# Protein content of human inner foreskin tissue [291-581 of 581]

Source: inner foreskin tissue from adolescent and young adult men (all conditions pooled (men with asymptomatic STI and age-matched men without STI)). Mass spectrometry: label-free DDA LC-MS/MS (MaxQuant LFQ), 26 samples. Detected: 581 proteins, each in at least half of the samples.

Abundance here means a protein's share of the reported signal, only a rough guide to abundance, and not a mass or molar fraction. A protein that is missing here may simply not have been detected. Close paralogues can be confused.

gene,protein,amount (%),found_in
ITGB4,Integrin beta-4,0.036,21/26
RPS13,Small ribosomal subunit protein uS15,0.036,24/26
DNAJB1,DnaJ homolog subfamily B member 1,0.036,24/26
ATP5F1D,"ATP synthase F(1) complex subunit delta, mitochondrial",0.035,25/26
DNAJC9,DnaJ homolog subfamily C member 9,0.035,15/26
MAPRE1,Microtubule-associated protein RP/EB family member 1,0.034,20/26
B4DWR5,"cDNA FLJ51358, highly similar to Involucrin",0.034,20/26
HSPB6,Heat shock protein beta-6,0.034,25/26
HSPA9,"Stress-70 protein, mitochondrial",0.033,25/26
S100A14,Protein S100-A14,0.033,25/26
CASP14,Caspase-14,0.033,23/26
ZNF207,BUB3-interacting and GLEBS motif-containing protein ZNF207,0.033,26/26
CLTB,Clathrin light chain B,0.033,17/26
S100A8,Protein S100-A8,0.032,23/26
A8K7N0,Large ribosomal subunit protein eL14,0.032,24/26
MAP1B,Microtubule-associated protein 1B,0.032,24/26
PPIB,Peptidyl-prolyl cis-trans isomerase B,0.032,25/26
UBE2L3,Ubiquitin-conjugating enzyme E2 L3,0.032,21/26
PKP3,Plakophilin-3,0.031,24/26
HSPG2,Basement membrane-specific heparan sulfate proteoglycan core protein,0.031,25/26
G3BP1,Ras GTPase-activating protein-binding protein 1,0.031,25/26
A1BG,Alpha-1B-glycoprotein,0.031,25/26
PGAM1/PGAM4,Phosphoglycerate mutase 1,0.031,25/26
S100A10,Protein S100-A10,0.031,22/26
EEF2,Elongation factor 2,0.031,25/26
KTN1,Kinectin,0.031,23/26
CAT,Catalase,0.031,22/26
PSMD4,26S proteasome non-ATPase regulatory subunit 4,0.031,24/26
RPL5,Large ribosomal subunit protein uL18,0.03,23/26
EIF1/EIF1B,Eukaryotic translation initiation factor 1,0.03,24/26
CDSN,Corneodesmosin,0.03,23/26
CRYAB,Alpha-crystallin B chain,0.029,22/26
NAP1L1,Nucleosome assembly protein 1-like 1,0.029,22/26
A0A087ZPR6,,0.029,20/26
SYNM,Synemin,0.029,25/26
CLU,Clusterin,0.028,25/26
CHCHD2/CHCHD2P9,Coiled-coil-helix-coiled-coil-helix domain-containing protein 2,0.028,16/26
RPS2,Small ribosomal subunit protein uS5,0.028,24/26
NUCB2,Nucleobindin-2,0.028,25/26
DPY30,Protein dpy-30 homolog,0.028,25/26
COL17A1,Collagen alpha-1(XVII) chain,0.028,24/26
RPL6,Large ribosomal subunit protein eL6,0.028,23/26
SERPINB5,Serpin B5,0.028,22/26
MDH1,"Malate dehydrogenase, cytoplasmic",0.027,17/26
RPL35,Large ribosomal subunit protein uL29,0.027,21/26
TPR,Nucleoprotein TPR,0.027,25/26
CCDC6,Coiled-coil domain-containing protein 6,0.027,19/26
DMKN,Dermokine,0.027,24/26
Q96DP0,"cDNA FLJ31479 fis, clone NT2NE2001634, moderately similar to NADH-UBIQUINONE OXIDOREDUCTASE 9 KD SUBUNIT",0.027,26/26
TUBA1C/TUBA1B/TUBA1A/…,Tubulin alpha-1C chain,0.027,26/26
NDUFV2,"NADH dehydrogenase [ubiquinone] flavoprotein 2, mitochondrial",0.027,20/26
RPL17,Large ribosomal subunit protein uL22,0.026,25/26
EIF2S2,Eukaryotic translation initiation factor 2 subunit 2,0.026,24/26
DSTN,Destrin,0.026,24/26
E2R4B0,,0.026,22/26
BAIAP2,BAR/IMD domain-containing adapter protein 2,0.026,24/26
CHMP4A,Charged multivesicular body protein 4a,0.026,23/26
RRBP1,Ribosome-binding protein 1,0.026,25/26
CKMT1A,"Creatine kinase U-type, mitochondrial",0.026,22/26
SARG,Specifically androgen-regulated gene protein,0.025,23/26
EEA1,Early endosome antigen 1,0.025,20/26
HNRNPDL,Heterogeneous nuclear ribonucleoprotein D-like,0.025,23/26
TUBB,Tubulin beta chain,0.025,23/26
CAP1,Adenylyl cyclase-associated protein 1,0.025,22/26
CSTA,Cystatin-A,0.025,23/26
NES,Nestin,0.025,23/26
IFI16,Gamma-interferon-inducible protein 16,0.025,23/26
ETFB,Electron transfer flavoprotein subunit beta,0.025,25/26
TNXB,,0.025,21/26
RPS16,Small ribosomal subunit protein uS9,0.024,26/26
C1QBP,"Complement component 1 Q subcomponent-binding protein, mitochondrial",0.024,16/26
XRCC6,X-ray repair cross-complementing protein 6,0.024,25/26
PCNP,PEST proteolytic signal-containing nuclear protein,0.023,23/26
MATR3,Matrin-3,0.023,24/26
RPL12,Large ribosomal subunit protein uL11,0.023,22/26
PFDN2,Prefoldin subunit 2,0.023,23/26
ATP5ME,"ATP synthase F(0) complex subunit e, mitochondrial",0.023,20/26
CTSD,Cathepsin D,0.023,24/26
H1-1,Histone H1.1,0.023,24/26
CLTA,Clathrin light chain A,0.023,20/26
FN1,Fibronectin,0.023,23/26
FGB,Fibrinogen beta chain,0.022,21/26
DPYSL2,Dihydropyrimidinase-related protein 2,0.022,23/26
SERPINB6,Serpin B6,0.022,23/26
CMPK1,UMP-CMP kinase,0.021,22/26
S100A16,Protein S100-A16,0.021,24/26
FTH1,Ferritin heavy chain,0.021,16/26
BANF1,Barrier-to-autointegration factor,0.021,23/26
FAM25G/FAM25C/FAM25A,Protein FAM25G,0.021,21/26
SAFB,Scaffold attachment factor B1,0.021,19/26
HMGB3,High mobility group protein B3,0.021,24/26
LMNB1,Lamin-B1,0.021,24/26
CNN2,Calponin-2,0.021,21/26
CAPRIN1,Caprin-1,0.021,18/26
HNRNPR,Heterogeneous nuclear ribonucleoprotein R,0.02,23/26
NENF,Neudesin,0.02,19/26
SF1,Splicing factor 1,0.02,19/26
WASHC2C/WASHC2A,WASH complex subunit 2C,0.02,25/26
TACC2,TACC2 protein,0.019,23/26
CSRP2,Cysteine and glycine-rich protein 2,0.019,22/26
ADD1,Alpha-adducin,0.019,17/26
S100A4,Protein S100-A4,0.019,19/26
PFDN6,Prefoldin subunit 6,0.019,24/26
SRSF1,Serine/arginine-rich splicing factor 1,0.019,20/26
ETFA,"Electron transfer flavoprotein subunit alpha, mitochondrial",0.019,20/26
CKB,Creatine kinase B-type,0.019,19/26
HPX,Hemopexin,0.019,21/26
MTDH,Protein LYRIC,0.019,24/26
CKAP4,Cytoskeleton-associated protein 4,0.019,23/26
ABLIM1,Actin-binding LIM protein 1,0.018,24/26
A2M,Alpha-2-macroglobulin,0.018,21/26
FLNC,Filamin-C,0.018,21/26
HEBP2,Heme-binding protein 2,0.018,19/26
SZRD1,SUZ RNA-binding domain-containing,0.018,22/26
LRPAP1,Alpha-2-macroglobulin receptor-associated protein,0.018,22/26
HNRNPH1,Heterogeneous nuclear ribonucleoprotein H,0.017,21/26
RPSA,Small ribosomal subunit protein uS2,0.017,20/26
NUMA1,Nuclear mitotic apparatus protein 1,0.017,19/26
S9XPV2,,0.017,20/26
RBM14,RNA-binding protein 14,0.017,22/26
RPL3,Large ribosomal subunit protein uL3,0.017,21/26
PPP1R13L,RelA-associated inhibitor,0.017,21/26
HDLBP,Vigilin,0.016,20/26
HCLS1,Hematopoietic lineage cell-specific protein,0.016,21/26
NDUFA2,NADH dehydrogenase [ubiquinone] 1 alpha subcomplex subunit 2,0.016,22/26
UBE2N/UBE2NL,Ubiquitin-conjugating enzyme E2 N,0.016,20/26
NID1,Nidogen-1,0.016,21/26
C3,Complement C3,0.016,19/26
NDUFA7,NADH dehydrogenase [ubiquinone] 1 alpha subcomplex subunit 7,0.016,25/26
SERPINA3,Alpha-1-antichymotrypsin,0.016,23/26
RTN4,Reticulon-4,0.016,16/26
MANF,Mesencephalic astrocyte-derived neurotrophic factor,0.016,20/26
ST13/ST13P4/ST13P5,Hsc70-interacting protein,0.015,18/26
APEX1,DNA repair nuclease/redox regulator APEX1,0.015,16/26
UBAP2L,Ubiquitin-associated protein 2-like,0.015,20/26
RPL13,Large ribosomal subunit protein eL13,0.015,17/26
SERPINB12,Serpin B12,0.015,22/26
RPL7A,Large ribosomal subunit protein eL8,0.015,19/26
RCN3,Reticulocalbin-3,0.015,22/26
CTNND1,Catenin delta-1,0.015,23/26
LPP,Lipoma-preferred partner,0.015,17/26
LAMB2,Laminin subunit beta-2,0.015,22/26
HP1BP3,Heterochromatin protein 1-binding protein 3,0.015,20/26
EIF1AX/EIF1AY,"Eukaryotic translation initiation factor 1A, X-chromosomal",0.015,20/26
VAPA,Vesicle-associated membrane protein-associated protein A,0.015,19/26
RTRAF,"RNA transcription, translation and transport factor protein",0.015,17/26
MCRIP1,Mapk-regulated corepressor-interacting protein 1,0.014,22/26
ALDOC,Fructose-bisphosphate aldolase C,0.014,20/26
SART1,U4/U6.U5 tri-snRNP-associated protein 1,0.014,23/26
ERH,Enhancer of rudimentary homolog,0.014,16/26
CLIP1,CAP-Gly domain-containing linker protein 1,0.014,18/26
NDRG1,Protein NDRG1,0.014,24/26
DSC1,Desmocollin-1,0.013,19/26
NDUFS4,"NADH dehydrogenase [ubiquinone] iron-sulfur protein 4, mitochondrial",0.013,18/26
S100A11,Protein S100-A11,0.013,14/26
HNRNPH3,Heterogeneous nuclear ribonucleoprotein H3,0.013,21/26
IQGAP1,Ras GTPase-activating-like protein IQGAP1,0.013,19/26
SMTN,Smoothelin,0.013,23/26
RPS3,Small ribosomal subunit protein uS3,0.013,18/26
PALMD,Palmdelphin,0.013,19/26
CDH1,Cadherin-1,0.012,18/26
JPT2,Jupiter microtubule associated homolog 2,0.012,15/26
PDLIM2,PDZ and LIM domain protein 2,0.012,15/26
PEA15,Astrocytic phosphoprotein PEA-15,0.012,19/26
RALY,RNA-binding protein Raly,0.012,19/26
PHGDH,D-3-phosphoglycerate dehydrogenase,0.012,22/26
RPL13AP3,Putative ribosomal protein uL13-like,0.012,19/26
ATXN2L,Ataxin-2-like protein,0.012,22/26
CBX3,Chromobox protein homolog 3,0.012,21/26
SERPINB8,Serpin B8,0.012,17/26
LAMC2,Laminin subunit gamma-2,0.012,15/26
TXNDC5,Thioredoxin domain-containing protein 5,0.012,22/26
SVIL,Supervillin,0.011,19/26
ELAVL1,ELAV-like protein 1,0.011,17/26
PFDN4,Prefoldin subunit 4,0.011,18/26
THRAP3,Thyroid hormone receptor-associated protein 3,0.011,18/26
PDLIM4,PDZ and LIM domain protein 4,0.011,16/26
PA2G4,Proliferation-associated protein 2G4,0.011,18/26
FIP1L1,Pre-mRNA 3'-end-processing factor FIP1,0.011,19/26
HNRNPUL2,Heterogeneous nuclear ribonucleoprotein U-like protein 2,0.011,19/26
CRNN,Cornulin,0.011,18/26
PDIA4,Protein disulfide-isomerase A4,0.011,20/26
MAP7D1,MAP7 domain-containing protein 1,0.011,23/26
RPL8,Large ribosomal subunit protein uL2,0.011,15/26
TFAM,"Transcription factor A, mitochondrial",0.01,15/26
DDX21,Nucleolar RNA helicase 2,0.01,21/26
MBP,Myelin basic protein,0.01,17/26
ANXA6,Annexin A6,0.01,20/26
HCFC1,Host cell factor 1,0.01,20/26
RPS12,Small ribosomal subunit protein eS12,0.01,17/26
SEPTIN9,Septin-9,0.0099,22/26
H2NHD6,,0.0097,16/26
EMD,Emerin,0.0097,18/26
GPNMB,Transmembrane glycoprotein NMB,0.0096,13/26
SERPINA4,Kallistatin,0.0096,20/26
GLOD4,Glyoxalase domain-containing protein 4,0.0092,14/26
DBN1,Drebrin,0.0091,20/26
NAP1L4,Nucleosome assembly protein 1-like 4,0.0091,16/26
POF1B,Protein POF1B,0.0091,17/26
ACIN1,Apoptotic chromatin condensation inducer in the nucleus,0.009,14/26
SF3B1,Splicing factor 3B subunit 1,0.009,19/26
WBP11,WW domain-binding protein 11,0.009,20/26
AHSG,Alpha-2-HS-glycoprotein,0.0089,16/26
STX7,Syntaxin-7,0.0089,15/26
SEPTIN7,Septin-7,0.0087,19/26
NUP214,Nuclear pore complex protein Nup214,0.0086,17/26
NEXN,Nexilin,0.0085,19/26
SORBS3,Vinexin,0.0085,16/26
TPD52L1,Tumor protein D53,0.0084,18/26
RPL23,Large ribosomal subunit protein uL14,0.0083,15/26
HRG,Histidine-rich glycoprotein,0.0082,15/26
IGHM,Immunoglobulin heavy constant mu,0.0082,20/26
RPL24,Large ribosomal subunit protein eL24,0.0082,16/26
EPB41L3,Band 4.1-like protein 3,0.0082,22/26
DAG1,Dystroglycan 1,0.0081,18/26
SSB,Lupus La protein,0.008,17/26
ATOX1,Copper transport protein ATOX1,0.008,13/26
SELENOM,Selenoprotein M,0.008,16/26
PABPN1,Polyadenylate-binding protein 2,0.008,15/26
METAP2,Methionine aminopeptidase 2,0.0079,24/26
COL7A1,Collagen alpha-1(VII) chain,0.0079,14/26
ZC3H15,Zinc finger CCCH domain-containing protein 15,0.0078,18/26
ARG1,Arginase-1,0.0078,13/26
CCT2,T-complex protein 1 subunit beta,0.0076,19/26
PKP1,Plakophilin-1,0.0075,15/26
DYNC1I2,Cytoplasmic dynein 1 intermediate chain 2,0.0075,20/26
H2NMF0,,0.0075,15/26
SERPIND1,Heparin cofactor 2,0.0074,17/26
SRRM2,Serine/arginine repetitive matrix protein 2,0.0073,16/26
TCEA1,Transcription elongation factor A protein 1,0.0073,19/26
ARPC1B,Actin-related protein 2/3 complex subunit 1B,0.0073,18/26
PSPC1,Paraspeckle component 1,0.0071,14/26
TXNDC17,Thioredoxin domain-containing protein 17,0.007,16/26
FGG,Fibrinogen gamma chain,0.007,15/26
SERPING1,Plasma protease C1 inhibitor,0.007,15/26
HSPB7,Heat shock protein beta-7,0.0069,15/26
CBR1,Carbonyl reductase [NADPH] 1,0.0067,15/26
WIPF2,WAS/WASL-interacting protein family member 2,0.0067,13/26
ANP32E,Acidic leucine-rich nuclear phosphoprotein 32 family member E,0.0067,15/26
APOC3,Apolipoprotein C-III,0.0066,14/26
FLYWCH2/FLYWCH1,FLYWCH family member 2,0.0065,18/26
PRDX6,Peroxiredoxin-6,0.0064,13/26
EPB41L2,Band 4.1-like protein 2,0.0064,15/26
USP14,Ubiquitin carboxyl-terminal hydrolase 14,0.0064,15/26
PPP1R12B,Protein phosphatase 1 regulatory subunit 12B,0.0062,13/26
PALLD,Palladin,0.0062,13/26
ENSA,Alpha-endosulfine,0.0062,17/26
PARK7,Parkinson disease protein 7,0.0061,14/26
EIF3G,Eukaryotic translation initiation factor 3 subunit G,0.006,15/26
IMPDH2,Inosine-5'-monophosphate dehydrogenase 2,0.0059,15/26
SNW1,SNW domain-containing protein 1,0.0058,15/26
VASP,Vasodilator-stimulated phosphoprotein,0.0058,15/26
CRKL,Crk-like protein,0.0058,13/26
PRCC,Proline-rich protein PRCC,0.0057,15/26
LSP1,Lymphocyte-specific protein 1,0.0056,14/26
DYNC1LI1,Cytoplasmic dynein 1 light intermediate chain 1,0.0055,14/26
MRPL49,Large ribosomal subunit protein mL49,0.0054,16/26
SNAP29,Synaptosomal-associated protein 29,0.0054,17/26
EIF4G1,Eukaryotic translation initiation factor 4 gamma 1,0.0053,14/26
SH3GL1,Endophilin-A2,0.0052,15/26
NOL3,Nucleolar protein 3,0.0052,15/26
PAK2,Serine/threonine-protein kinase PAK 2,0.0052,13/26
RPS4X/RPS4Y2,"Small ribosomal subunit protein eS4, X isoform",0.0051,13/26
KRT2,"Keratin, type II cytoskeletal 2 epidermal",0.0051,13/26
NELFE,Negative elongation factor E,0.0051,15/26
PRRC2C,Protein PRRC2C,0.005,20/26
DSG1,Desmoglein-1,0.0048,13/26
KNG1,Kininogen-1,0.0048,15/26
OLA1,Obg-like ATPase 1,0.0046,16/26
TJP1,Tight junction protein 1,0.0045,13/26
RPL7,Large ribosomal subunit protein uL30,0.0043,16/26
NONO,Non-POU domain-containing octamer-binding protein,0.0043,15/26
TUFM,"Elongation factor Tu, mitochondrial",0.0043,14/26
OSTF1,Osteoclast-stimulating factor 1,0.0043,13/26
SLIRP,"SRA stem-loop-interacting RNA-binding protein, mitochondrial",0.0042,13/26
TOM1,Target of Myb1 membrane trafficking protein,0.0042,13/26
RPL18,Large ribosomal subunit protein eL18,0.0042,14/26
CTNNBIP1,Beta-catenin-interacting protein 1,0.0041,13/26
CRK,Adapter molecule crk,0.0041,14/26
CLIC1,Chloride intracellular channel protein 1,0.0039,13/26
NHSL3,NHS-like protein 3,0.0038,14/26
PCBP1,Poly(rC)-binding protein 1,0.0038,13/26
HINT2,Adenosine 5'-monophosphoramidase HINT2,0.0037,13/26
C6orf132,Uncharacterized protein C6orf132,0.0037,17/26
RBPMS,RNA-binding protein with multiple splicing,0.0035,13/26
SH3KBP1,SH3 domain-containing kinase-binding protein 1,0.0033,13/26
STAU1,Double-stranded RNA-binding protein Staufen homolog 1,0.0033,14/26
AAMDC,Mth938 domain-containing protein,0.0033,13/26
MSRB3,Methionine-R-sulfoxide reductase B3,0.0028,14/26
PSMD2,26S proteasome non-ATPase regulatory subunit 2,0.0026,17/26
PPP1R9B,Neurabin-2,0.0015,13/26